**WD repeat-containing protein 46 (Wdr46), Mus musculus**

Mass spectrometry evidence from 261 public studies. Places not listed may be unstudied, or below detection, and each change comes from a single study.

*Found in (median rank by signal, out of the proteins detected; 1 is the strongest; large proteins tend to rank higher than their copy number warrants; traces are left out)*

• MH22a cells — rank 860 of 6300 (1 study)
• activated CD4+ T cells — rank 840 of 4600 (2 studies, 690 to 1000)
• blood progenitor cells — rank 1300 of 8300 (1 study)
• muscle satellite cells — rank 760 of 2700 (1 study)
• BMA3.1A7 cells — rank 1100 of 5500 (1 study)
• J774A.1 cells — rank 1300 of 5900 (1 study)
• naive CD8+ T cells — rank 1100 of 4700 (2 studies, 910 to 1300)
• spermatocytes — rank 1400 of 7000 (1 study)
• retinal progenitor cells — rank 1100 of 4700 (1 study)
• Neuro-2a cells — rank 1400 of 6900 (3 studies, 1300 to 1700)
• CD8+ T cells — rank 1400 of 6600 (13 studies, middle half 1200 to 1500)
• lung adenocarcinoma cells — rank 1300 of 5500 (1 study)
• pluripotent stem cells — rank 1500 of 7000 (1 study)
• Pfa1 cells — rank 1100 of 4100 (1 study)
• embryo — rank 1400 of 5700 (1 study)
• hepatoma cells — rank 1800 of 8600 (1 study)
• naive CD4+ T cells — rank 1200 of 3800 (3 studies, 1100 to 1500)
• bone marrow inflammatory monocytes — rank 1600 of 6700 (1 study)
• cytotoxic T cells — rank 1600 of 6600 (5 studies, 1500 to 1800)
• fetal liver HSPCs — rank 1200 of 3800 (1 study)
• activated B cells — rank 1700 of 7800 (2 studies, 1200 to 2300)
• CGR8 cells — rank 1500 of 6000 (1 study)
• Th17 cells — rank 1400 of 4600 (2 studies, 1100 to 1600)
• embryonic stem cells — rank 1400 of 5000 (21 studies, middle half 1100 to 1700)
• bone marrow-derived dendritic cells — rank 1000 of 2600 (1 study)
• spermatogonia — rank 1600 of 5900 (2 studies, 1300 to 1800)
• BV-2 cells — rank 1600 of 6100 (4 studies, 1500 to 2400)
• E0771 cells — rank 1600 of 6000 (1 study)
• ML-1 cells — rank 1800 of 7000 (1 study)
• preCFU-E bone marrow progenitors — rank 1400 of 4400 (1 study)
• CD4+ T cells — rank 1800 of 7100 (7 studies, 1400 to 3400)
• Th2 cells — rank 1900 of 7200 (2 studies, 1600 to 2200)
• IMG microglial cells — rank 1900 of 7700 (2 studies, 1600 to 2300)
• gastruloids — rank 1600 of 5000 (1 study)
• lymph node T cells — rank 1900 of 7000 (1 study)
• T-cell blasts — rank 1500 of 4100 (1 study)
• B cells — rank 1800 of 6000 (3 studies, 1100 to 2000)
• head — rank 1800 of 5800 (1 study)
• hematopoietic progenitor cells — rank 1900 of 6600 (1 study)
• Pfa1 embryonic fibroblasts — rank 1300 of 2800 (1 study)
• immortalized bone marrow-derived macrophages — rank 1600 of 4400 (5 studies, 1500 to 1800)
• B16-F10 cells — rank 2100 of 7400 (1 study)
• spleen B cells — rank 1900 of 5900 (2 studies, 1800 to 2000)
• bone marrow-derived dendritic cells (Mus musculus with Murine coronavirus) — rank 1200 of 2600 (1 study)
• LM3 cells — rank 1900 of 5800 (1 study)
• primary myoblasts — rank 1800 of 5000 (2 studies, 1100 to 2400)
• bone marrow-derived macrophages — rank 2100 of 7000 (2 studies, 1400 to 2800)
• lung tumor-derived cells — rank 1100 of 1800 (1 study)
• leukemia stem cells — rank 2000 of 6100 (2 studies, 1600 to 2400)
• embryonic fibroblasts — rank 2100 of 6400 (19 studies, middle half 1600 to 2500)
• lineage-negative bone marrow cells — rank 1700 of 4000 (1 study)
• fibroblasts — rank 2100 of 6400 (2 studies, 1300 to 3000)
• colon epithelium (Mus musculus with Citrobacter rodentium) — rank 2100 of 6300 (1 study)
• MutuDC cells — rank 2200 of 6400 (1 study)
• NIH-3T3 cells — rank 2000 of 5300 (6 studies, 1300 to 2500)
• Ba/F3 cells — rank 2000 of 5300 (2 studies, 1900 to 2100)
• embryo head — rank 2400 of 7400 (1 study)
• RAW264.7 cells — rank 2000 of 5300 (3 studies, 2000 to 2500)
• MEF cells — rank 2000 of 5100 (1 study)
• thymus — rank 2600 of 7900 (2 studies, 2100 to 3100)
• LLC cells — rank 2200 of 5500 (1 study)
• induced regulatory T cells — rank 1800 of 3800 (1 study)
• small cell lung cancer cells — rank 2200 of 5700 (1 study)
• T cells — rank 2300 of 6100 (3 studies, 1600 to 2300)
• immortalized macrophages — rank 2100 of 4900 (1 study)
• CLU177 cells — rank 1900 of 4100 (1 study)
• AML cells — rank 2300 of 5600 (1 study)
• pre-B cells — rank 1800 of 3100 (1 study)
• jejunum — rank 2800 of 7600 (2 studies, 1300 to 4400)
• GT1-7 cells — rank 2100 of 4200 (1 study)
• preMegE bone marrow progenitors — rank 2100 of 4200 (1 study)
• microglia — rank 2700 of 7000 (3 studies, 720 to 2800)
• KP-1 cells — rank 2000 of 3600 (1 study)
• blastocyst — rank 2400 of 5100 (2 studies, 2000 to 2800)
• spinal cord stem cell cultures — rank 2400 of 4900 (1 study)
• muscle stem cells — rank 2600 of 5900 (2 studies, 2400 to 2800)
• spinal cord neural stem cells — rank 2500 of 5400 (1 study)
• Y1 cells — rank 2000 of 3400 (1 study)
• Hoxb8 progenitor cells — rank 2400 of 4800 (1 study)
• mast cells — rank 2800 of 6600 (1 study)
• preosteoclasts — rank 2600 of 5600 (1 study)
• osteoclasts — rank 2000 of 3400 (1 study)
• anterior presomitic mesoderm — rank 3000 of 7500 (1 study)
• gastric epithelial cells — rank 2300 of 4400 (1 study)
• posterior presomitic mesoderm — rank 3100 of 7400 (1 study)
• hepatocytes — rank 3000 of 7100 (2 studies, 3000 to 3100)
• AML12 cells — rank 2700 of 5600 (2 studies, 2600 to 2800)
• neural stem cells — rank 2800 of 6200 (2 studies, 2200 to 3500)
• tenocytes — rank 2900 of 6200 (1 study)
• neuroblastoma tumor — rank 3400 of 8200 (2 studies, 2500 to 4300)
• colon epithelial cells — rank 3100 of 6800 (3 studies, 1900 to 4200)
• intestinal organoids — rank 2700 of 5300 (2 studies, 1800 to 3700)
• marginal zone B cells — rank 2600 of 4900 (1 study)
• splenic marginal zone B cells — rank 2600 of 4900 (1 study)
• natural killer cells — rank 2500 of 4600 (2 studies, 2300 to 2700)
• cultured microglia — rank 3200 of 7000 (1 study)
• kidney medullary cells — rank 2500 of 4200 (1 study)
• somites — rank 3300 of 7500 (1 study)
• round spermatids — rank 3200 of 7000 (1 study)
• KPK cells — rank 2400 of 3700 (1 study)
• mIMCD-3 cells — rank 2800 of 5100 (2 studies, 2100 to 3500)
• NSC-34 cells — rank 3200 of 6300 (1 study)
• large intestine — rank 3400 of 7300 (1 study)
• small intestine epithelium — rank 2800 of 4900 (1 study)
• cortical neurons (Mus musculus with West Nile virus) — rank 2800 of 4800 (1 study)
• iKras PDAC cells — rank 2900 of 5100 (1 study)
• Hepa 1-6 cells — rank 3200 of 6100 (2 studies, 3100 to 3300)
• bone marrow monocytes — rank 2700 of 4200 (1 study)
• spinal cord macrophages — rank 3900 of 8400 (1 study)
• pancreatic epithelial cells — rank 3200 of 5400 (1 study)
• cancer-associated fibroblasts — rank 3200 of 5500 (1 study)
• stomach — rank 3700 of 7100 (1 study)
• pancreas — rank 3800 of 7400 (2 studies, 2800 to 4800)
• paw skin — rank 3700 of 6900 (2 studies, 3300 to 4100)
• B16 cells — rank 3300 of 5600 (1 study)
• cortical neurons — rank 3400 of 5800 (4 studies, 2900 to 4800)
• bone marrow pro/pre-B cells — rank 2900 of 4200 (1 study)
• C2C12 cells — rank 3500 of 6100 (2 studies, 2800 to 4200)
• Paneth cells (Mus musculus with Salmonella enterica) — rank 3100 of 4600 (1 study)
• peritoneal macrophages — rank 3700 of 6800 (1 study)
• spleen — rank 4000 of 7800 (8 studies, middle half 3400 to 4500)
• pancreatic cancer cells — rank 3800 of 7100 (1 study)
• colon (Mus musculus with Citrobacter rodentium) — rank 3100 of 4700 (1 study)
• bone marrow — rank 4100 of 7600 (2 studies, 3600 to 4600)
• gonadal adipose tissue — rank 3800 of 6400 (1 study)
• intestinal epithelial cells — rank 4100 of 7300 (1 study)
• brain — rank 4600 of 9000 (2 studies, 2600 to 6500)
• N9 microglia — rank 3800 of 6300 (1 study)
• cardiac outflow tract — rank 3800 of 6200 (1 study)
• small intestine — rank 4100 of 6900 (1 study)
• splenic red pulp macrophages — rank 4000 of 6400 (1 study)
• lung tumor — rank 3800 of 5500 (1 study)
• glomeruli — rank 5100 of 9700 (1 study)
• bEnd.3 cells — rank 3800 of 5600 (1 study)
• kidney glomerulus — rank 4900 of 8800 (1 study)
• liver — rank 4500 of 7200 (10 studies, middle half 3600 to 5100)
• kidney — rank 5500 of 11000 (1 study)
• testis — rank 5000 of 8900 (2 studies, 4600 to 5500)
• colon — rank 5300 of 9400 (2 studies, 4800 to 5900)
• lung — rank 4600 of 7000 (3 studies, 3500 to 5700)
• liver sinusoidal endothelial cells — rank 4500 of 6500 (1 study)
• MIN6 cells — rank 5300 of 8300 (1 study)
• primary neurons — rank 6300 of 9200 (1 study)

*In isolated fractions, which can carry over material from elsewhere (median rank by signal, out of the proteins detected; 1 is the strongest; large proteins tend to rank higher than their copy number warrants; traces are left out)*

• pluripotent stem cells, chromatin — rank 220 of 5600 (1 study)
• embryonic stem cells, mitotic chromosomes — rank 200 of 3100 (1 study)
• embryonic stem cells, chromatin — rank 300 of 3400 (6 studies, 180 to 530)
• embryonic stem cells, nucleus — rank 440 of 4900 (2 studies, 420 to 460)
• early differentiated embryonic stem cells, chromatin — rank 410 of 4200 (1 study)
• leptotene/zygotene spermatocytes, chromatin — rank 330 of 1700 (1 study)
• epiblast stem cells, chromatin — rank 520 of 4000 (1 study)
• bone marrow, cytoplasm — rank 1500 of 7300 (1 study)
• bone marrow, membranes — rank 1800 of 8500 (1 study)
• mesothelial cells, membranes — rank 1800 of 6000 (1 study)

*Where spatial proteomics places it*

• nucleus, non-chromatin — E14TG2a cells
• nuclear pore complex/nuclear — primary neurons

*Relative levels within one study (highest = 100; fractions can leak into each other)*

• blastocyst 100, morula 72, 8-cell embryo 55, 4-cell embryo 23, down to MII oocytes 9
• brain 100, small intestine 43, large intestine 35, stomach 33, down to liver 13
• paw skin 100, dorsal root ganglion 23, dorsal spinal cord 15
• fractions of neural stem cells: nucleus 100, cytosol 37, whole 26
• fractions of 4T1 cells: small extracellular vesicles 100, 2800 g pellet 31, blebbisomes 26, large extracellular vesicles 23

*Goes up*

• 8-cell embryo vs 4-cell embryo, in mouse oocytes and preimplantation embryos: 2.4x (n=3)
• LPS + IL-4 stimulation vs naive, in primary B cells from mouse lymph nodes, activated in culture: 2.7x (n=3)
• activated vs naive, in primary B cells from mouse lymph nodes: 2.4x (n=3)
• LPS and IL-4 (24 h) vs naive, in CD19+ B cells sorted from lymph nodes of adult C57BL/6 mice: 1.9x (n=3)
• anti-CD40 + IL-4 (40 h) vs naive, in B cells purified from lymph nodes of adult C57BL/6 mice: 1.5x (n=3)
• anti-IgM + anti-CD40 (40 h) vs naive, in B cells purified from lymph nodes of adult C57BL/6 mice: 1.7x (n=3)
• anti-IgM + anti-CD40 + IL-4 (40 h) vs naive, in B cells purified from lymph nodes of adult C57BL/6 mice: 1.6x (n=3)
• midostaurin (100 nM, 24 h) vs untreated, in subcellular fractions of mouse Ba/F3 cells expressing FLT3-ITD in the juxtamembrane domain: 17x (n=3)
• blastocyst vs full-grown oocyte, in blastocysts from C57BL/6J female x PWK/PhJ male mice, cultured in vitro from 8-cell embryos vs full-grown oocytes of C57BL/6J female mice: quantified only in Blastocyst (n=2)
• wild-type C. rodentium-attached cells (6 dpi) vs uninfected, in EpCAM+ colonic epithelial cells sorted from distal colon of C57BL/6 mice: 1.6x (n=3)
• CRM12 C. rodentium-attached cells (6 dpi) vs uninfected, in EpCAM+ colonic epithelial cells sorted from distal colon of C57BL/6 mice: 1.8x (n=3)
• CYLD-deficient vs wild-type, day 3 of reprogramming, in mouse embryonic fibroblasts and early iPSC colonies during reprogramming with Yamanaka factors: 1.6x (n=3)
• CYLD-deficient vs wild-type, day 4 of reprogramming, in mouse embryonic fibroblasts and early iPSC colonies during reprogramming with Yamanaka factors: 2.1x (n=3)
• day 3 vs day 0 of reprogramming, CYLD-deficient, in mouse embryonic fibroblasts and early iPSC colonies during reprogramming with Yamanaka factors: 1.6x (n=3)
• wild-type Citrobacter rodentium infection vs uninfected, in intestinal epithelial cells isolated from the colon of mice: 2.1x (n=2)
• ischemia-reperfusion injury vs sham, both on control diet, in kidney of male mice: 1.9x (n=3)
• ischemia-reperfusion injury vs sham, both on methionine-deprived diet, in kidney of male mice: 1.6x (n=3)
• liver-specific Lonp1 knockout vs wild type, in liver of mice: 1.8x (n=3)
• low arginine vs normal arginine medium, both with DMSO, in mouse MBEC4 brain microvascular endothelial cells: 2x (n=3)
• low arginine vs normal arginine medium, both with GCN2iB, in mouse MBEC4 brain microvascular endothelial cells: 1.9x (n=3)
• osmotic stress (sucrose 450 mosm/L, 24 h) vs control medium, both mock transfected, in mouse embryonic fibroblast (MEF) cells: 2.1x (n=5)
• valinomycin with oleic acid vs valinomycin alone, in mouse NIH-3T3 fibroblasts: 1.6x (n=3)
• postnatal day 15 vs day 10, in oocytes isolated from mouse ovaries: 2.8x (n=6)
• siRNA knockdown vs negative control siRNA, in cultured NG2-positive pericytes from mouse skin: 1.6x (n=3)
• round spermatids vs late diplotene spermatocytes, in sorted male germ cells from mouse testis: 1.6x (n=3)
• spared nerve injury vs sham surgery, 14 days after, in sciatic nerve of 4-week-old male mice: 1.5x (n=6)

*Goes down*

• Compound 27 Elovl1 inhibitor (7 days) vs vehicle, in membrane fraction of bone marrow cells from INR leukemic mice co-cultured with bone marrow endothelial cells: 1.6x (n=3)
• C. rodentium-attached vs non-attached cells, wild-type infection at 6 dpi, in EpCAM+ colonic epithelial cells sorted from distal colon of C57BL/6 mice: 1.8x (n=3)
• C. rodentium-attached vs non-attached cells, CRM12 infection at 6 dpi, in EpCAM+ colonic epithelial cells sorted from distal colon of C57BL/6 mice: 1.5x (n=3)
• oxaliplatin (50 uM, 48 h) vs vehicle, in cultured dorsal root ganglion explants of adult wild-type mice: 2.2x (n=4)
• oxaliplatin (25 uM, 48 h) vs vehicle, in cultured dorsal root ganglion explants of adult wild-type mice: 1.8x (n=4)
• Lonp1 siRNA knockdown vs non-targeting siRNA, both in Clpp knockout cells, in immortalized mouse embryonic fibroblasts: 1.5x (n=3)
• 2i + LIF medium vs serum + LIF medium, in chromatin purified by SPACE from 46C mouse embryonic stem cells: 1.9x (n=2)
• 50 nM rapamycin (40 h) vs DMSO in Ctu1 knockout cells, in mouse EPP2 pancreatic cancer cells with doxycycline-induced Cas9: 1.7x (n=5)
• 50 nM rapamycin (40 h) vs DMSO in Elp3 knockout cells, in mouse EPP2 pancreatic cancer cells with doxycycline-induced Cas9: 1.7x (n=5)
• day 4 neutrophils vs day 0 progenitors, control cells, in neutrophils differentiated from mouse Hoxb8 cells for 4 days vs mouse Hoxb8 cell-derived progenitors, before differentiation: quantified only in d0 control (n=3)
• differentiated enterocyte-like state (Wnt inhibition with IWP-2) vs crypt-like state (Wnt stimulation with CHIR99021), in mini-gut organoids grown from mouse Lgr5+ intestinal stem cells in Matrigel: 7.6x (n=3)
• differentiated (Wnt inhibition, IWP-2) vs crypt-like (Wnt stimulation, CHIR99021), in mini-gut organoids grown in Matrigel from mouse Lgr5+ intestinal stem cells: 7x (n=3)
• Neisseria OMVs (50 µg/mL, 24 h) vs PBS, in mouse macrophages in culture: 1.5x (n=3)
• poly(I:C) (10 µg/ml, 24 h) vs untrained, in macrophages differentiated in culture from mouse Hoxb8 progenitors with M-CSF: 1.6x (n=4)
• IgE, IL-4 and IL-33 vs untreated, in cultured primary mouse mast cells: 1.9x (n=4)
• tirapazamine-resistant subline (kept in 5 µM tirapazamine) vs parental line, in mouse MH22a hepatoma cells: 1.4x (n=3)
• valinomycin vs vehicle, in mouse NIH-3T3 fibroblasts: 2x (n=3)
• ERK inhibitor (24 h) vs DMSO, in primary myoblasts isolated from mouse gastrocnemius muscle and expanded in culture: 2x (n=3)
• early diplotene vs late pachytene spermatocytes, in sorted male germ cells from mouse testis: 1.7x (n=3)

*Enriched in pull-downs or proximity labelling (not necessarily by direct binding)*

• FUS pull-down vs control pull-down, in affinity pull-downs from cultured mouse cells: 6.2x (n=4)
• 3xHA-E2F6 pull-down vs control pull-down, in anti-HA pull-downs from nuclear extracts of mouse E14TG2a embryonic stem cells: 2.5x (n=5)
• flow-sorted mitotic chromosomes vs mitotic lysate pellet, in mitotic lysate pellet of metaphase-arrested mouse E14Tg2a embryonic stem cells: 5x (n=3)
• EU-labelled vs no-EU control, 0 h of NANOG degradation, in EU-RNA click-chemistry pull-downs from mouse embryonic stem cells: 2.6x (n=3)
• EU-labelled vs no-EU control, 2 h of NANOG degradation, in EU-RNA click-chemistry pull-downs from mouse embryonic stem cells: 2.5x (n=3)
• EU-labelled vs no-EU control, 6 h of NANOG degradation, in EU-RNA click-chemistry pull-downs from mouse embryonic stem cells: 2.5x (n=3)
• UV-crosslinked vs non-crosslinked oligo-dT pull-down, normoxia, in oligo-dT pull-downs of mRNA-bound proteins from mouse mIMCD-3 cells: 2.5x (n=4)
• UV-crosslinked vs non-crosslinked oligo-dT pull-down, hypoxia, in oligo-dT pull-downs of mRNA-bound proteins from mouse mIMCD-3 cells: 2x (n=3)
• POLE3-TurboID pull-down vs control, in streptavidin pull-downs of biotinylated proteins from S-phase synchronized mouse NIH3T3 cells: quantified only in POLE3 (n=2)
• EED pull-down from wild-type vs Eed knockout cells, in anti-EED pull-downs from mouse trophoblast stem cells: 4.2x (n=3)

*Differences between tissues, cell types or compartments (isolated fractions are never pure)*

• kidney vs brain, in Mus musculus: 1.5x higher (n=2)
• liver vs brain, in Mus musculus: 1.7x higher (n=2)
• nucleus vs whole cell input, in mouse neural stem cells: 3.4x higher (n=4)
• nucleus vs cytosol, in mouse neural stem cells: 2.3x higher (n=4)
• TIS vs parental cell lysate, in Mus musculus T-cell blasts: 2x lower (n=3)
• exosomes vs parental cell lysate, in Mus musculus T-cell blasts: 8.7x lower (n=3)
• TIS vs parental cell lysate, in Mus musculus T-cell blasts: quantified only in CD8 T cells (n=3)
• exosomes vs parental cell lysate, in Mus musculus T-cell blasts: 5.4x lower (n=3)

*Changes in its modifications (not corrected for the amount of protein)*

• S41 phosphorylation (Q9Z0H1): HBSS starvation (1 h) vs fed DMEM, in ULK1-re-expressing cells, in ULK1/ULK2 double knockout mouse embryonic fibroblasts: 2.3x lower (n=5)